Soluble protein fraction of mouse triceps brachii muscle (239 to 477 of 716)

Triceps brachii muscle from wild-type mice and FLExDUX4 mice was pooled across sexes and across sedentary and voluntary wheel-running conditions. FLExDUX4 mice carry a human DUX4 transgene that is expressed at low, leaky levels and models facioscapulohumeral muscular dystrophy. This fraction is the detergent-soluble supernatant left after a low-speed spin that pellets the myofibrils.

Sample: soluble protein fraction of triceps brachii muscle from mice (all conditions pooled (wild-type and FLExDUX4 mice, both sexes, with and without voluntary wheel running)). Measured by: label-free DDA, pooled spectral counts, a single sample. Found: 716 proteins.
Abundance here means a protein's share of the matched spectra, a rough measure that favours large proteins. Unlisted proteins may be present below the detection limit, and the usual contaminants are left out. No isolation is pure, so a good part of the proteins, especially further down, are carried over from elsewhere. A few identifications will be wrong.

Gene name	Protein name	Amount (ppm)	Known location
Gpd1	Glycerol-3-phosphate dehydrogenase [NAD(+)], cytoplasmic	1100	cytoplasm
Mapt	Microtubule-associated protein tau	1100	cytoplasm and cytosol
Gc	Vitamin D-binding protein	1100	secreted
Tom1l2	TOM1-like protein 2	1100	
Ndufs3	NADH dehydrogenase [ubiquinone] iron-sulfur protein 3, mitochondrial	1100	mitochondrion
Ndufa7	NADH dehydrogenase [ubiquinone] 1 alpha subcomplex subunit 7	1100	mitochondrion
Fgb	Fibrinogen beta chain	1100	secreted
Ppa2	Inorganic pyrophosphatase 2, mitochondrial	1100	mitochondrion
Ndufv1	NADH dehydrogenase [ubiquinone] flavoprotein 1, mitochondrial	1100	mitochondrion
Selenbp1	Methanethiol oxidase	1100	nucleus and cytoplasm
Mdp1	Magnesium-dependent phosphatase 1	1100	
Anxa3	Annexin A3	1100	
Ndufb10	NADH dehydrogenase [ubiquinone] 1 beta subcomplex subunit 10	1000	mitochondrion
Kera	Keratocan	1000	secreted and extracellular space
Psmc6	26S proteasome regulatory subunit 10B	1000	cytoplasm and nucleus
Gsto1	Glutathione S-transferase omega-1	1000	cytoplasm and cytosol
Bsg	Basigin	1000	cell membrane and photoreceptor inner segment
Eef1b	Elongation factor 1-beta	1000	
Tufm	Elongation factor Tu, mitochondrial	1000	mitochondrion
Hspb2	Heat shock protein beta-2	1000	cytoplasm and nucleus
Prkar1a	cAMP-dependent protein kinase type I-alpha regulatory subunit	1000	cell membrane
Ogn	Mimecan	1000	secreted and extracellular space
Myot	Myotilin	1000	cell membrane and sarcolemma
Ppp3ca	Protein phosphatase 3 catalytic subunit alpha	1000	cytoplasm and cell membrane
Mtco2	Cytochrome c oxidase subunit 2	1000	mitochondrion
Bola1	BolA-like protein 1	1000	mitochondrion
Ndufab1	Acyl carrier protein, mitochondrial	1000	mitochondrion
Serpina1d	Alpha-1-antitrypsin 1-4	1000	secreted
Pdlim3	PDZ and LIM domain protein 3	1000	cytoplasm and myofibril
Clu	Clusterin	1000	secreted and nucleus
Pdcd5	Programmed cell death protein 5	1000	
Strap	Serine-threonine kinase receptor-associated protein	1000	cytoplasm and nucleus
Synpo	Synaptopodin	1000	cytoplasm and cytoskeleton
Ybx3	Y-box-binding protein 3	1000	cytoplasm and nucleus
Suox	Sulfite oxidase, mitochondrial	1000	mitochondrion
Cuta	Protein CutA	1000	
Atp5f1d	ATP synthase F(1) complex subunit delta, mitochondrial	1000	mitochondrion
Sucla2	Succinate--CoA ligase [ADP-forming] subunit beta, mitochondrial	1000	mitochondrion
Eno2	Gamma-enolase	1000	cytoplasm and cell membrane
Adi1	Acireductone dioxygenase	1000	cytoplasm and nucleus
Pzp	Pregnancy zone protein	1000	secreted
Atic	Bifunctional purine biosynthesis protein ATIC	1000	cytoplasm and cytosol
Vdac2	Non-selective voltage-gated ion channel VDAC2	1000	mitochondrion and membrane
Uqcrfs1	Cytochrome b-c1 complex subunit Rieske, mitochondrial	1000	mitochondrion
Uqcrh	Cytochrome b-c1 complex subunit 6, mitochondrial	1000	mitochondrion
Mylk2	Myosin light chain kinase 2, skeletal/cardiac muscle	1000	cytoplasm
Cmpk1	UMP-CMP kinase	1000	nucleus and cytoplasm
Cast	Calpastatin	1000	
Dusp3	Dual specificity protein phosphatase 3	1000	nucleus and cytoplasm
Psma6	Proteasome subunit alpha type-6	900	cytoplasm and nucleus
Atp5pf	ATP synthase peripheral stalk subunit F6, mitochondrial	900	mitochondrion
Psmc4	26S proteasome regulatory subunit 6B	900	cytoplasm and nucleus
Psmc1	26S proteasome regulatory subunit 4	900	cytoplasm and nucleus
Tpr	Nucleoprotein TPR	900	nucleus and nuclear pore complex
Set	Protein SET	900	cytoplasm and cytosol
Arhgdia	Rho GDP-dissociation inhibitor 1	900	cytoplasm
Oxsr1	Serine/threonine-protein kinase OSR1	900	cytoplasm
Msrb3	Methionine-R-sulfoxide reductase B3, mitochondrial	900	endoplasmic reticulum
Txnl1	Thioredoxin-like protein 1	900	cytoplasm and nucleus
Rplp2	Large ribosomal subunit protein P2	900	
Myl2	Myosin regulatory light chain 2, ventricular/cardiac muscle isoform	900	cytoplasm and myofibril
Crk	Adapter molecule crk	900	cytoplasm and cell membrane
Rcsd1	CapZ-interacting protein	900	
Acads	Short-chain specific acyl-CoA dehydrogenase, mitochondrial	900	mitochondrion
Ppia	Peptidyl-prolyl cis-trans isomerase A	900	cytoplasm and secreted
Ndufs6	NADH dehydrogenase [ubiquinone] iron-sulfur protein 6, mitochondrial	900	mitochondrion
Ndufs8	NADH dehydrogenase [ubiquinone] iron-sulfur protein 8, mitochondrial	900	mitochondrion
Jsrp1	Junctional sarcoplasmic reticulum protein 1	900	sarcoplasmic reticulum membrane and endoplasmic reticulum
Gsn	Gelsolin	900	cytoplasm and cytoskeleton
Khsrp	Far upstream element-binding protein 2	900	nucleus and cytoplasm
Fga	Fibrinogen alpha chain	900	secreted
Ahsg	Alpha-2-HS-glycoprotein	900	secreted
Cox6b1	Cytochrome c oxidase subunit 6B1	900	mitochondrion
Cdnf	Cerebral dopamine neurotrophic factor	900	secreted
Pgrmc2	Membrane-associated progesterone receptor component 2	900	membrane and nucleus
Prx	Periaxin	900	cell membrane and cell junction
Itgb1	Integrin beta-1	900	cell membrane and cell projection
Jph2	Junctophilin-2	900	cell membrane and sarcoplasmic reticulum membrane
Dcn	Decorin	900	secreted and extracellular space
Ttr	Transthyretin	900	secreted
Rab11b	Ras-related protein Rab-11B	900	recycling endosome membrane and cytoplasmic vesicle
Psma5	Proteasome subunit alpha type-5	900	cytoplasm and nucleus
Ndufs4	NADH dehydrogenase [ubiquinone] iron-sulfur protein 4, mitochondrial	900	mitochondrion
Glod4	Glyoxalase domain-containing protein 4	900	mitochondrion
Eif5a	Eukaryotic translation initiation factor 5A-1	900	cytoplasm and nucleus
Gstm1	Glutathione S-transferase Mu 1	900	cytoplasm
Hspb7	Heat shock protein beta-7	900	cytoplasm and nucleus
Ndufa5	NADH dehydrogenase [ubiquinone] 1 alpha subcomplex subunit 5	900	mitochondrion
Art3	Ecto-ADP-ribosyltransferase 3	900	cell membrane
Myoz1	Myozenin-1	900	nucleus and cell projection
Aimp1	Aminoacyl tRNA synthase complex-interacting multifunctional protein 1	900	nucleus and cytoplasm
Akap12	A-kinase anchor protein 12	900	cytoplasm and cytoskeleton
Ctsb	Cathepsin B	900	lysosome and melanosome
Kng1	Kininogen-1	900	secreted and extracellular space
Prdx1	Peroxiredoxin-1	900	cytoplasm
Ctsd	Cathepsin D	780	lysosome and melanosome
Erp44	Endoplasmic reticulum resident protein 44	780	endoplasmic reticulum
Camk2a	Calcium/calmodulin-dependent protein kinase type II subunit alpha	780	cytoplasm and synapse
Grpel1	GrpE protein homolog 1, mitochondrial	780	mitochondrion
Fabp4	Fatty acid-binding protein, adipocyte	780	cytoplasm and nucleus
Echs1	Enoyl-CoA hydratase, mitochondrial	780	mitochondrion
Ndufb8	NADH dehydrogenase [ubiquinone] 1 beta subcomplex subunit 8, mitochondrial	780	mitochondrion
Adss1	Adenylosuccinate synthetase isozyme 1	780	cytoplasm and membrane
Atp5me	ATP synthase F(0) complex subunit e, mitochondrial	780	mitochondrion
Atp1b1	Sodium/potassium-transporting ATPase subunit beta-1	780	cell membrane and apical cell membrane
Emd	Emerin	780	nucleus
Cyb5a	Cytochrome b5	780	endoplasmic reticulum and microsome membrane
Cyb5b	Cytochrome b5 type B	780	mitochondrion
Txndc5	Thioredoxin domain-containing protein 5	780	endoplasmic reticulum
Hint2	Adenosine 5'-monophosphoramidase HINT2	780	mitochondrion
Coq7	NADPH-dependent 3-demethoxyubiquinone 3-hydroxylase, mitochondrial	780	mitochondrion
Homer1	Homer protein homolog 1	780	cytoplasm and postsynaptic density
Otub1	Ubiquitin thioesterase OTUB1	780	cytoplasm
Ddt	D-dopachrome decarboxylase	780	cytoplasm
Immt	MICOS complex subunit Mic60	780	mitochondrion
Dbi	Acyl-CoA-binding protein	780	endoplasmic reticulum and Golgi
Actc1	Actin, alpha cardiac muscle 1	780	cytoplasm and cytoskeleton
Cbx3	Chromobox protein homolog 3	780	nucleus
Ahcy	Adenosylhomocysteinase	780	cytoplasm and melanosome
Ppm1a	Protein phosphatase 1A	780	nucleus and cytoplasm
Jup	Junction plakoglobin	780	cell junction and adherens junction
Pdlim5	PDZ and LIM domain protein 5	780	postsynaptic density and presynapse
Oat	Ornithine aminotransferase, mitochondrial	780	mitochondrion
Nefh	Neurofilament heavy polypeptide	780	cytoplasm and cytoskeleton
Ndufa10	NADH dehydrogenase [ubiquinone] 1 alpha subcomplex subunit 10, mitochondrial	780	mitochondrion
Myh7	Myosin-7	780	cytoplasm and myofibril
Anxa2	Annexin A2	780	secreted and extracellular space
Pgls	6-phosphogluconolactonase	780	cytoplasm
Cnpy2	Protein canopy homolog 2	780	endoplasmic reticulum
Dag1	Dystroglycan 1	780	secreted and extracellular space
Fgg	Fibrinogen gamma chain	780	secreted
Vbp1	Prefoldin subunit 3	780	cytoplasm and nucleus
Crkl	Crk-like protein	780	
Trip10	Cdc42-interacting protein 4	780	cytoplasm and cytoskeleton
Asrgl1	Isoaspartyl peptidase/L-asparaginase	780	cytoplasm
Tom1	Target of Myb1 membrane trafficking protein	780	cytoplasm and endosome membrane
Suclg1	Succinate--CoA ligase [ADP/GDP-forming] subunit alpha, mitochondrial	670	mitochondrion
Serbp1	Plasminogen activator inhibitor 1 RNA-binding protein	670	
Phpt1	14 kDa phosphohistidine phosphatase	670	cytoplasm
Mrpl12	Large ribosomal subunit protein bL12m	670	mitochondrion
Slc25a4	ADP/ATP translocase 1	670	mitochondrion and membrane
Cltb	Clathrin light chain B	670	cytoplasmic vesicle membrane and membrane
Nfu1	NFU1 iron-sulfur cluster scaffold homolog, mitochondrial	670	mitochondrion and cytoplasm
Jph1	Junctophilin-1	670	cell membrane and endoplasmic reticulum
Pdlim1	PDZ and LIM domain protein 1	670	cytoplasm and cytoskeleton
Perm1	PGC-1 and ERR-induced regulator in muscle protein 1	670	cytoplasm and nucleus
Psmb4	Proteasome subunit beta type-4	670	cytoplasm and nucleus
Rab18	Ras-related protein Rab-18	670	endoplasmic reticulum and Golgi
Tagln2	Transgelin-2	670	
Tpm4	Tropomyosin alpha-4 chain	670	cytoplasm and cytoskeleton
Ube2k	Ubiquitin-conjugating enzyme E2 K	670	cytoplasm
Serpina6	Corticosteroid-binding globulin	670	secreted
Fetub	Fetuin-B	670	secreted
Gpx1	Glutathione peroxidase 1	670	cytoplasm and mitochondrion
Eloc	Elongin-C	670	nucleus
Eps15l1	Epidermal growth factor receptor substrate 15-like 1	670	cell membrane and nucleus
Gpd2	Glycerol-3-phosphate dehydrogenase, mitochondrial	670	mitochondrion
Acy1	Aminoacylase-1	670	cytoplasm
Hnrnpab	Heterogeneous nuclear ribonucleoprotein A/B	670	nucleus and cytoplasm
Hnrnpa3	Heterogeneous nuclear ribonucleoprotein A3	670	nucleus
Glrx3	Glutaredoxin-3	670	cytoplasm and cytosol
Prr33	Proline-rich protein 33	670	
Hook3	Protein Hook homolog 3	670	cytoplasm and cytoskeleton
Tacc2	Transforming acidic coiled-coil-containing protein 2	670	cytoplasm and nucleus
Aamdc	Mth938 domain-containing protein	670	cytoplasm
Anxa11	Annexin A11	670	cytoplasm and melanosome
Slmap	Sarcolemmal membrane-associated protein	670	cell membrane and sarcolemma
Dsp	Desmoplakin	670	cell junction and desmosome
Eci1	Enoyl-CoA delta isomerase 1, mitochondrial	670	mitochondrion
Hagh	Hydroxyacylglutathione hydrolase, mitochondrial	670	mitochondrion and cytoplasm
Hmgb1	High mobility group protein B1	670	nucleus and cytoplasm
Prkar2a	cAMP-dependent protein kinase type II-alpha regulatory subunit	670	cytoplasm and cell membrane
Lamb2	Laminin subunit beta-2	670	secreted and extracellular space
Nampt	Nicotinamide phosphoribosyltransferase	670	nucleus and cytoplasm
Sugt1	Protein SGT1 homolog	670	cytoplasm and nucleus
Pmm2	Phosphomannomutase 2	670	cytoplasm
Tcap	Telethonin	670	cytoplasm and myofibril
Cd36	Platelet glycoprotein 4	670	cell membrane and apical cell membrane
Capza2	F-actin-capping protein subunit alpha-2	670	
Atp1a2	Sodium/potassium-transporting ATPase subunit alpha-2	670	membrane and cell membrane
Vapb	Vesicle-associated membrane protein-associated protein B	670	endoplasmic reticulum
Pepd	Xaa-Pro dipeptidase	560	
Ensa	Alpha-endosulfine	560	cytoplasm
Cops8	COP9 signalosome complex subunit 8	560	cytoplasm and nucleus
Capns1	Calpain small subunit 1	560	cytoplasm and cell membrane
Sgcb	Beta-sarcoglycan	560	cell membrane and sarcolemma
Psmd7	26S proteasome non-ATPase regulatory subunit 7	560	
Cst3	Cystatin-C	560	secreted
Mix23	Protein MIX23	560	
Cbr1	Carbonyl reductase [NADPH] 1	560	cytoplasm
Atp1b2	Sodium/potassium-transporting ATPase subunit beta-2	560	cell membrane
Akr7a2	Aflatoxin B1 aldehyde reductase member 2	560	mitochondrion and Golgi
Adk	Adenosine kinase	560	nucleus and cytoplasm
Fxn	Frataxin, mitochondrial	560	mitochondrion and cytoplasm
Eif4b	Eukaryotic translation initiation factor 4B	560	
Lgalsl	Galectin-related protein	560	
Snap23	Synaptosomal-associated protein 23	560	cell membrane and synapse
Atp6v1f	V-type proton ATPase subunit F	560	cytoplasmic vesicle and secretory vesicle
Uchl5	Ubiquitin carboxyl-terminal hydrolase isozyme L5	560	cytoplasm and nucleus
Ubac1	Ubiquitin-associated domain-containing protein 1	560	cytoplasm
Szrd1	SUZ RNA-binding domain-containing	560	
Tpm3	Tropomyosin alpha-3 chain	560	cytoplasm and cytoskeleton
Timm13	Mitochondrial import inner membrane translocase subunit Tim13	560	mitochondrion
Sh3glb1	Endophilin-B1	560	cytoplasm and Golgi
Ndrg1	Protein NDRG1	560	cytoplasm and cytosol
Rtn4	Reticulon-4	560	endoplasmic reticulum and cell membrane
Rpsa	Small ribosomal subunit protein uS2	560	cell membrane and cytoplasm
Ptgr2	Prostaglandin reductase 2	560	cytoplasm
Pfdn5	Prefoldin subunit 5	560	nucleus
Pdcl3	Phosducin-like protein 3	560	cytoplasm and perinuclear region
Npm1	Nucleophosmin	560	nucleus and nucleolus
Sncg	Gamma-synuclein	560	cytoplasm and perinuclear region
Usp14	Ubiquitin carboxyl-terminal hydrolase 14	560	cytoplasm and cell membrane
Scrn2	Secernin-2	560	
Abhd11	sn-1-specific diacylglycerol lipase ABHD11	560	mitochondrion
Ubxn1	UBX domain-containing protein 1	560	cytoplasm
Ube2v2	Ubiquitin-conjugating enzyme E2 variant 2	560	
Txndc12	Thioredoxin domain-containing protein 12	560	endoplasmic reticulum
Tpd52l2	Tumor protein D54	560	
Sync	Syncoilin	560	cytoplasm and perinuclear region
Psmb5	Proteasome subunit beta type-5	560	cytoplasm and nucleus
Prorsd1	Prolyl-tRNA synthetase associated domain-containing protein 1	560	
Pgam1	Phosphoglycerate mutase 1	560	
Pfdn2	Prefoldin subunit 2	560	nucleus and cytoplasm
Pm20d2	Xaa-Arg dipeptidase	560	
Nid1	Nidogen-1	560	secreted and extracellular space
Ndufv3	NADH dehydrogenase [ubiquinone] flavoprotein 3, mitochondrial	560	mitochondrion
Mypn	Myopalladin	560	cytoplasm and nucleus
Mmut	Methylmalonyl-CoA mutase, mitochondrial	560	mitochondrion and cytoplasm
Marcks	Myristoylated alanine-rich C-kinase substrate	560	cell membrane and cytoplasm
Macrod1	ADP-ribose glycohydrolase MACROD1	560	nucleus
Lmcd1	LIM and cysteine-rich domains protein 1	560	cytoplasm and nucleus
Hnrnph1	Heterogeneous nuclear ribonucleoprotein H	560	nucleus and nucleoplasm
Fhl3	Four and a half LIM domains protein 3	560	nucleus and cytoplasm
Fbp2	Fructose-1,6-bisphosphatase isozyme 2	560	cell junction and cytoplasm
Epdr1	Mammalian ependymin-related protein 1	560	lysosome and secreted
Coq8a	Atypical kinase COQ8A, mitochondrial	560	mitochondrion
Atp5po	ATP synthase peripheral stalk subunit OSCP, mitochondrial	560	mitochondrion
Actb	Actin, cytoplasmic 1	560	cytoplasm and cytoskeleton